## Adhesion G protein-coupled receptor B3 (Adgrb3), Rattus norvegicus

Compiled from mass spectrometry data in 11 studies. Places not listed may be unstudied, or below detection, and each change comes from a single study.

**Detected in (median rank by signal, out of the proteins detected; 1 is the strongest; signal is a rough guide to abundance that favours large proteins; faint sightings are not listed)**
* medial prefrontal cortex: #1100 of 4500 (1 study)
* brain: #1800 of 6100 (2 studies, 1700 to 1900)
* hippocampus: #2100 of 6800 (4 studies, 2000 to 2500)
* medial amygdala: #2400 of 4500 (1 study)
* nucleus accumbens: #3100 of 5900 (2 studies, 2900 to 3400)
* frontal cortex: #3500 of 6700 (1 study)
* cerebellum molecular layer: #3300 of 5100 (1 study)